## Serine/threonine-protein kinase SIK2 (Sik2), Mus musculus

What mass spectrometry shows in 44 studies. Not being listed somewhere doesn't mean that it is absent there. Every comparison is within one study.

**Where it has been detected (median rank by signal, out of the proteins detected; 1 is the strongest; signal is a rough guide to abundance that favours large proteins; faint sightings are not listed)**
subcutaneous adipose tissue [no. 2700 of 8700 (1 study)]
kidney glomerulus [no. 3000 of 8800 (1 study)]
visceral adipose tissue [no. 3000 of 8700 (1 study)]
adipose tissue [no. 2900 of 6500 (1 study)]
mini-oocytes [no. 2900 of 6000 (1 study)]
brown adipose tissue [no. 3100 of 6000 (5 studies, 1500 to 3700)]
epididymal white adipose tissue [no. 3300 of 6200 (3 studies, 3000 to 4300)]
striatum [no. 4000 of 8300 (2 studies, 2700 to 5300)]
cerebral cortex [no. 3900 of 7500 (2 studies, 1800 to 5900)]
gonadal adipose tissue [no. 3700 of 6400 (1 study)]
Hepa 1-6 cells [no. 4600 of 7800 (1 study)]
subcutaneous white adipose tissue [no. 4400 of 7100 (2 studies, 4200 to 4700)]
glomeruli [no. 5400 of 9700 (1 study)]
spermatocytes [no. 4600 of 7000 (1 study)]
CD8+ T cells [no. 4900 of 7700 (1 study)]
B16-F10 cells [no. 4800 of 7400 (1 study)]
ovary [no. 5000 of 7900 (1 study)]
embryonic fibroblasts [no. 5300 of 8800 (1 study)]
cortical neurons [no. 5300 of 8600 (1 study)]
retina [no. 5000 of 7500 (2 studies, 4900 to 5200)]
hepatoma cells [no. 5400 of 8600 (1 study)]
primary neurons [no. 6000 of 9200 (1 study)]
lung [no. 6400 of 9700 (1 study)]
liver [no. 6400 of 9600 (2 studies, 5800 to 7000)]
brain [no. 6600 of 9900 (1 study)]
kidney [no. 7000 of 11000 (1 study)]

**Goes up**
anti-IgM + IL-4 (40 h) vs naive — B cells purified from lymph nodes of adult C57BL/6 mice — 2.7x (n=3)
Ctu1 knockout vs control, both with 50 nM rapamycin — mouse EPP2 pancreatic cancer cells with doxycycline-induced Cas9 — 1.5x (n=5)
tirapazamine-resistant subline (kept in 5 µM tirapazamine) vs parental line — mouse MH22a hepatoma cells — 2.1x (n=3)
Ube2h conditional knockout (Vav1-Cre) vs wild type — sorted blood reticulocytes of mice — 1.5x (n=3)
14-week-old vs 4-week-old females — sciatic nerve of C57BL/6J mice — 1.7x (n=3)

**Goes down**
anti-CD40 (40 h) vs naive — B cells purified from lymph nodes of adult C57BL/6 mice — quantified only in naive (n=3)
anti-IgM (40 h) vs naive — B cells purified from lymph nodes of adult C57BL/6 mice — quantified only in naive (n=3)
anti-IgM + anti-CD40 (40 h) vs naive — B cells purified from lymph nodes of adult C57BL/6 mice — quantified only in naive (n=3)
high-fat diet vs normal chow diet — interscapular brown adipose tissue of mice — 1.4x (n=4)
Slc6a6 (TauT) knockout vs wild type — Lin-negative leukemia stem cells sorted from spleens of leukemic mice — 1.7x (n=5)
high-fat diet vs control diet — visceral white adipose tissue of adult male C57BL/6 mice — 2.5x (n=6)

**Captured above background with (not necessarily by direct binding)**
TurboID-TTP pull-down vs TurboID alone, both after LPS for 4 h — streptavidin pull-downs of biotinylated proteins from mouse RAW264.7 macrophage cells expressing TurboID — 5.1x (n=3)

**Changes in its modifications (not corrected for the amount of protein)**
S342 phosphorylation (Q8CFH6): 450 mOsm/l medium vs 350 mOsm/l control, both at 37 °C — quiescent primary lung fibroblasts from mice, grown to confluence in culture — 1.8x higher (n=2)
S358 phosphorylation (Q8CFH6): chronic insulin vs untreated, both insulin-stimulated — mouse 3T3-L1 adipocytes differentiated in culture — 7.1x lower (n=4)
S358 phosphorylation (Q8CFH6): dexamethasone vs untreated, both insulin-stimulated — mouse 3T3-L1 adipocytes differentiated in culture — 1.9x higher (n=4)
S358 phosphorylation (Q8CFH6): TNF vs untreated, both insulin-stimulated — mouse 3T3-L1 adipocytes differentiated in culture — 2.1x lower (n=4)
S358 phosphorylation (Q8CFH6): TNF vs untreated, both unstimulated — mouse 3T3-L1 adipocytes differentiated in culture — 3.8x lower (n=4)
S358 phosphorylation (Q8CFH6): MEK inhibitor vs DMSO — mouse Ba/F3 pro-B cells expressing JAK2 V617F — quantified only in MEK inhibitor (n=4)
S358 phosphorylation (Q8CFH6): long-acting glucagon analogue vs vehicle, chow diet — liver of mice — 3.3x higher (n=4)
S358 phosphorylation (Q8CFH6): day 3 vs day 1 after plating, Erk1 R84H — mouse NIH3T3 cell clones stably expressing human Erk1 — 3x higher (n=3)
S358 phosphorylation (Q8CFH6): norepinephrine (30 min) vs untreated — isolated pancreatic islets of mice — 1.3x lower (n=3)
S512 phosphorylation (Q8CFH6): dexamethasone vs untreated, both insulin-stimulated — mouse 3T3-L1 adipocytes differentiated in culture — 2.3x higher (n=4)
S534 phosphorylation (Q8CFH6): insulin (100 nM, 10 min) vs no insulin, in control cells — mouse 3T3-L1 adipocytes differentiated in culture — 2.2x lower (n=6)
S534 phosphorylation (Q8CFH6): chronic insulin vs untreated, both insulin-stimulated — mouse 3T3-L1 adipocytes differentiated in culture — 2.1x lower (n=4)
S545 phosphorylation (Q8CFH6): insulin (100 nM, 10 min) vs no insulin, in control cells — mouse 3T3-L1 adipocytes differentiated in culture — 6.8x higher (n=6)
S545 phosphorylation (Q8CFH6): insulin (100 nM, 10 min) vs no insulin, in dexamethasone-treated cells — mouse 3T3-L1 adipocytes differentiated in culture — 24x higher (n=4)
S545 phosphorylation (Q8CFH6): insulin (100 nM, 10 min) vs no insulin, in TNF-treated cells — mouse 3T3-L1 adipocytes differentiated in culture — 5.1x higher (n=4)
S545 phosphorylation (Q8CFH6): insulin (100 nM, 10 min) vs no insulin, in MPQ-treated cells — mouse 3T3-L1 adipocytes differentiated in culture — 7.7x higher (n=4); this study has 5 more such comparisons
S576 phosphorylation (Q8CFH6): insulin (100 nM, 10 min) vs no insulin, in control cells — mouse 3T3-L1 adipocytes differentiated in culture — 1.9x lower (n=6)
S587 phosphorylation (Q8CFH6): insulin (100 nM, 10 min) vs no insulin, in control cells — mouse 3T3-L1 adipocytes differentiated in culture — 1.7x lower (n=6)
S587 phosphorylation (Q8CFH6): insulin (100 nM, 10 min) vs no insulin, in MPQ-treated cells — mouse 3T3-L1 adipocytes differentiated in culture — 1.6x lower (n=4)
S587 phosphorylation (Q8CFH6): chronic insulin vs untreated, both insulin-stimulated — mouse 3T3-L1 adipocytes differentiated in culture — 1.8x lower (n=4)
S587 phosphorylation (Q8CFH6): chronic insulin vs untreated, both unstimulated — mouse 3T3-L1 adipocytes differentiated in culture — 2.2x lower (n=4); this study has 2 more such comparisons
S587 phosphorylation (Q8CFH6): Ybx1 shRNA knockdown vs non-targeting shRNA — mouse Ba/F3 pro-B cells expressing JAK2 V617F — quantified only in Ybx1 knockdown (n=4)
S587 phosphorylation (Q8CFH6): day 3 vs day 1 after plating, Erk1 R84H — mouse NIH3T3 cell clones stably expressing human Erk1 — 2.4x lower (n=3)
T484 phosphorylation (Q8CFH6): chronic insulin vs untreated, both insulin-stimulated — mouse 3T3-L1 adipocytes differentiated in culture — 11x lower (n=4)